# Intramembrane protease 2 (imp-2), Caenorhabditis elegans

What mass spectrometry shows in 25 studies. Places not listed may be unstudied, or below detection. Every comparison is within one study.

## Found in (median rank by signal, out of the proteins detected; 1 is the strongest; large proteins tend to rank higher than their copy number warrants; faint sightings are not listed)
L4 larva; #920 of 3800 (2 studies, 780 to 1100)
whole animal; #1100 of 5000 (3 studies, 360 to 1200)
intestine; #790 of 2100 (1 study)
larva; #1100 of 3300 (1 study)
whole body; #1400 of 5200 (6 studies, 710 to 2100)
young adult; #1400 of 4900 (3 studies, 580 to 3100)
whole worm; #920 of 1400 (1 study)
gravid adult; #1400 of 3400 (1 study)
dauer larva; #1400 of 3100 (1 study)
gonad; #1500 of 2500 (1 study)
whole organism; #2300 of 4500 (5 studies, 1000 to 3100)

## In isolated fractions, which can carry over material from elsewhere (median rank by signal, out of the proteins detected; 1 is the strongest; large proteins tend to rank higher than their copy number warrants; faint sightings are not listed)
L4 larva, mitochondria; #310 of 5900 (1 study)
whole animal, polysomes; #760 of 2900 (1 study)
whole animal, insoluble fraction; #1100 of 3900 (1 study)

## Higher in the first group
mobility class C vs mobility class B, in single whole aged Caenorhabditis elegans worms: 1.8x (n=10)

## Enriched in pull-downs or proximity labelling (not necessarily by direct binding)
SUTU-7::TurboID pull-down vs rab-3 promoter TurboID control pull-down, in streptavidin pull-downs from whole-worm lysates of Caenorhabditis elegans: 9.7x (n=3)

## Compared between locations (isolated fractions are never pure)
gonad vs intestine, single-worm tissue, in Caenorhabditis elegans: 6x lower (n=6)
gonad vs intestine, tissue pooled from five worms, in Caenorhabditis elegans: 2.8x lower (n=4)
gonad vs intestine, in Caenorhabditis elegans: 3x lower (n=3)